# S100a16 Protein S100-A16 in Mus musculus

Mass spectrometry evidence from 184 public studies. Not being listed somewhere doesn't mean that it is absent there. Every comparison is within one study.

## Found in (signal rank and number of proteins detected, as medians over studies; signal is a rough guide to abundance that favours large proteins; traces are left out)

• saliva | no. 250 of 2700 (1 study)
• cornea | no. 180 of 880 (1 study)
• trachea | no. 220 of 1300 (1 study)
• paw skin | no. 560 of 6900 (2 studies, 430 to 690)
• cornea (Mus musculus with Homo sapiens) | no. 200 of 830 (1 study)
• small cell lung cancer cells | no. 660 of 5700 (1 study)
• stomach | no. 880 of 7700 (3 studies, 880 to 1900)
• cone photoreceptors | no. 410 of 1100 (1 study)
• KPK cells | no. 770 of 3700 (1 study)
• skin | no. 670 of 2700 (3 studies, 290 to 880)
• rod photoreceptors | no. 450 of 1100 (1 study)
• back skin | no. 840 of 3600 (1 study)
• pancreatic cancer cells | no. 1300 of 7100 (1 study)
• large intestine | no. 1400 of 7300 (1 study)
• tear fluid | no. 620 of 1300 (2 studies, 600 to 630)
• astrocytes | no. 1400 of 6800 (2 studies, 1100 to 1700)
• iKras PDAC cells | no. 1200 of 5100 (1 study)
• visceral adipose tissue | no. 1600 of 8700 (1 study)
• subcutaneous adipose tissue | no. 1700 of 8700 (1 study)
• intestinal epithelial cells | no. 1700 of 7300 (1 study)
• back skin dermis | no. 890 of 1900 (1 study)
• glomerulus | no. 1700 of 6300 (3 studies, 1700 to 4700)
• glomerular endothelial cells | no. 1400 of 4000 (1 study)
• colon epithelium (Mus musculus with Citrobacter rodentium) | no. 1700 of 6300 (1 study)
• colon | no. 1400 of 3900 (9 studies, middle half 1300 to 1800)
• kidney glomerulus | no. 2100 of 8800 (1 study)
• liver-recruited macrophages | no. 1500 of 4600 (1 study)
• ear dermis | no. 1000 of 2000 (1 study)
• peripheral nerve | no. 1300 of 2900 (1 study)
• epididymal white adipose tissue | no. 2000 of 6700 (2 studies, 1800 to 2200)
• distal colon | no. 1900 of 6000 (1 study)
• subcutaneous white adipose tissue | no. 2100 of 7100 (2 studies, 1900 to 2300)
• C2C12 myotubes | no. 1600 of 3700 (4 studies, 730 to 2000)
• forepaw | no. 1500 of 3500 (1 study)
• liver sinusoidal endothelial cells | no. 2100 of 6500 (1 study)
• colon epithelial cells | no. 2100 of 5800 (4 studies, 1100 to 2800)
• colonic mucus | no. 1100 of 1500 (1 study)
• glomeruli | no. 2900 of 9700 (1 study)
• brain endothelial cells | no. 2100 of 4900 (4 studies, 1700 to 2400)
• intestine | no. 2700 of 7800 (2 studies, 2400 to 2900)
• bEnd.3 cells | no. 2300 of 5300 (2 studies, 1500 to 3000)
• renal proximal tubule cells | no. 1400 of 2000 (1 study)
• mIMCD3 cells | no. 2400 of 5500 (1 study)
• brainstem | no. 2300 of 5000 (2 studies, 2000 to 2500)
• brown adipose tissue | no. 2500 of 6000 (4 studies, 2100 to 3500)
• gonadal adipose tissue | no. 2700 of 6400 (1 study)
• cortico-hippocampal neurons | no. 2100 of 3800 (1 study)
• pericytes | no. 2400 of 5000 (1 study)
• skeletal muscle | no. 2500 of 5100 (4 studies, 1300 to 4200)
• spinal cord | no. 2000 of 3400 (4 studies, 2000 to 3500)
• pancreas | no. 3200 of 7900 (1 study)
• olfactory bulb | no. 1900 of 2800 (1 study)
• aorta | no. 2400 of 4200 (2 studies, 2300 to 2400)
• heart | no. 2500 of 4800 (10 studies, middle half 2200 to 2900)
• alveolar type 2 cells | no. 2300 of 3700 (1 study)
• corpus callosum | no. 2500 of 4500 (1 study)
• sperm | no. 2300 of 3800 (2 studies, 1400 to 3100)
• lung | no. 3000 of 6300 (13 studies, middle half 2000 to 3400)
• gonadal white adipocytes | no. 3200 of 7600 (1 study)
• brain | no. 2900 of 6300 (20 studies, middle half 2700 to 3300)
• intestinal crypts | no. 2300 of 3800 (2 studies, 2200 to 2400)
• cerebellum | no. 3100 of 6500 (4 studies, 1700 to 3800)
• thymus | no. 3700 of 7900 (2 studies, 3500 to 3800)
• retina | no. 2800 of 4500 (2 studies, 630 to 5000)
• dorsal root ganglion | no. 3900 of 8800 (2 studies, 3300 to 4500)
• Hepa 1-6 cells | no. 3300 of 6100 (2 studies, 1500 to 5100)
• forebrain | no. 3700 of 7600 (1 study)
• cerebral cortex | no. 3500 of 6600 (5 studies, 2800 to 5300)
• primary myoblasts | no. 3300 of 6000 (1 study)
• sciatic nerve | no. 3500 of 6700 (4 studies, 1500 to 4900)
• muscle stem cells | no. 3600 of 6900 (1 study)
• liver endothelial cells | no. 2800 of 4100 (1 study)
• hippocampus | no. 3500 of 6300 (12 studies, middle half 3300 to 3700)
• right ventricle | no. 3100 of 5100 (1 study)
• heart left ventricle | no. 2900 of 4200 (1 study)
• calvarial osteoblasts | no. 3200 of 4800 (1 study)
• prefrontal cortex | no. 3700 of 6400 (1 study)
• cardiomyocytes | no. 3500 of 5800 (2 studies, 3000 to 4000)
• proximal colon | no. 3600 of 5900 (1 study)
• microglia | no. 3900 of 7000 (3 studies, 2600 to 5600)
• lung tumor | no. 3500 of 5500 (1 study)
• thalamus | no. 4400 of 8800 (1 study)
• spinal cord stem cell cultures | no. 4200 of 7700 (1 study)
• spleen | no. 4100 of 7500 (5 studies, 3600 to 5300)
• liver | no. 3900 of 6700 (12 studies, middle half 3400 to 4300)
• embryonic fibroblasts | no. 3500 of 5300 (2 studies, 2600 to 4500)
• jejunum | no. 4300 of 7600 (2 studies, 2600 to 6000)
• kidney | no. 4500 of 8100 (4 studies, 2900 to 6600)
• podocytes | no. 4500 of 7400 (1 study)
• hippocampal neurons | no. 4500 of 7300 (2 studies, 3900 to 5100)
• hippocampal graft (Homo sapiens with Mus musculus) | no. 4600 of 7600 (1 study)
• striatum | no. 4700 of 7200 (2 studies, 3600 to 5800)
• thoracic aorta | no. 5000 of 7900 (1 study)
• fibroblasts | no. 5400 of 7900 (1 study)

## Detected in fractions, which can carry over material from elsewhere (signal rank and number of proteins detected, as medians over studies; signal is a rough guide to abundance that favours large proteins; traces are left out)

• TKE2 cells, extracellular vesicles | no. 150 of 1200 (1 study)
• lung, nuclear extract | no. 950 of 7400 (1 study)
• C2C12 cells, nucleus | no. 1000 of 5800 (1 study)
• brain microvessels, microvascular fragments | no. 2000 of 9100 (1 study)
• kidney, nuclear extract | no. 2000 of 7200 (1 study)

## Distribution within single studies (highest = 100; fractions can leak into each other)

• glomerular endothelial cells 100
• brain 100, liver 52, kidney 49
• stomach 100, skeletal muscle 93, large intestine 80, lung 64, down to bone marrow 14
• paw skin 100, dorsal spinal cord 11, sciatic nerve 8, dorsal root ganglion 5
• fractions of 4T1 cells: large extracellular vesicles 100, 2800 g pellet 80, small extracellular vesicles 58, motile vesicles 20, down to blebbisomes 10

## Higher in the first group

• FOXO inhibitor vs none, both under mTOR inhibitor for 5 days, in single pre-implantation mouse embryos: 2x (n=4)
• epithelial Dhps deletion vs floxed control, both infected with Citrobacter rodentium, in isolated colonic epithelial cells of mice: 2.6x (n=3)
• day 3 vs day 0 of reprogramming, wild-type, in mouse embryonic fibroblasts and early iPSC colonies during reprogramming with Yamanaka factors: 4.7x (n=3)
• wild-type Citrobacter rodentium infection vs uninfected, in intestinal epithelial cells isolated from the colon of mice: 1.5x (n=2)
• ischemia-reperfusion injury vs sham, both on methionine-deprived diet, in kidney of male mice: 1.5x (n=3)
• liver-specific Uox knockout vs control, in kidney of mice with hepatocyte-specific Uox deletion and control mice: 1.5x (n=6)
• 32 °C vs 37 °C, both in 350 mOsm/l medium, in quiescent primary lung fibroblasts from mice, grown to confluence in culture: 1.3x (n=2)
• rd10 (vehicle-treated) vs normal C57BL/6J, in neural retina of mice at postnatal day 18: 1.7x (n=4)
• beta-cell Vps41 knockout vs floxed control, in pancreatic islets of female mice: 2.4x (n=3)
• treated vs untreated, in proximal colon of mice: 2.2x (n=8)
• Mfn2 knockout vs control, at 8 weeks, in YFP-high sorted Purkinje neurons of mice: 3.3x (n=3)
• voluntary wheel running vs sedentary, female mice at ZT16, in quadriceps muscle of young mice: 1.7x (n=3)
• smooth muscle-specific LRP1 knockout vs wild type, in superior mesenteric artery of 14-week-old mice: quantified only in LRP1 knockout (n=4)

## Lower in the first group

• sorafenib vs DMSO, in C2C12 mouse myotubes: 2.1x (n=3)
• cycloheximide (12 h) vs untreated (12 h), in cultured early preimplantation embryos of mice: quantified only in Control 12 h (n=2)
• Slc33a1 knockout with empty vector vs Slc33a1 cDNA add-back, in Slc33a1 knockout KPK mouse lung cancer cells: 1.9x (n=3)
• liver-specific Lonp1 knockout vs wild type, in liver of mice: 1.6x (n=3)
• Ndufs4 knockout vs non-targeting control, in allograft tumors of mouse melanoma cells grown in C57BL/6 mice: 2x (n=4)
• 24 h 2D culture of primary hepatocytes vs whole liver, in primary hepatocytes isolated from liver of adult male C57BL/6NTac mice and 2D-cultured vs liver of adult male C57BL/6NTac mice: 2.1x (n=8)
• corneal abrasion (18 h) vs basal, in Pax6+/+ mice, in tears of adult female mice: 1.7x (n=5)

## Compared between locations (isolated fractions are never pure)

• MoVes vs small EVs, in extracellular vesicles from mouse 4T1 breast cancer cells: 2.4x lower (n=3)
• MoVes vs large EVs, in extracellular vesicles from mouse 4T1 breast cancer cells: 5.3x lower (n=3)
• isolated brain endothelial cells vs full brain tissue, in Mus musculus: 2.8x higher (n=4)
• FnBPA5-positive vs FnBPA5-negative regions, in Salmonella-infected cecal mucosa of adult C57BL/6 mice, laser-capture microdissected, day 3 after infection: 5x lower (n=4)
• distal vs proximal colon epithelium, in Mus musculus: 3.6x higher (n=4)
• dorsal spinal cord vs dorsal root ganglia, in Mus musculus: 2x higher (n=6)
• kidney vs brain, in Mus musculus: 2.1x lower (n=2)
• liver vs brain, in Mus musculus: 1.9x lower (n=2)
• lung vs liver, ZT7, in Mus musculus nuclear extract: 4x higher (n=3)
• lung vs liver, ZT10, in Mus musculus nuclear extract: 3.8x higher (n=3)
• mesangial cells vs endothelial cells, in Mus musculus: quantified only in endothelial (n=5)
• podocytes vs endothelial cells, in Mus musculus: quantified only in endothelial (n=5)
• right atrium vs right ventricle, in heart tissue of mice: 1.8x lower (n=3)